## skic3 – Superkiller complex protein 3 in Danio rerio

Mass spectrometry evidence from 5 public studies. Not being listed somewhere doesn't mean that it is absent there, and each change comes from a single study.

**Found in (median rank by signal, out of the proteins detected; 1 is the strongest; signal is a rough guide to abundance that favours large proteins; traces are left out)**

gastrointestinal tract — #760 of 1700 (1 study)
embryo — #2200 of 5700 (2 studies, 1100 to 3300)
sperm — #2200 of 4700 (1 study)
liver — #3400 of 5200 (1 study)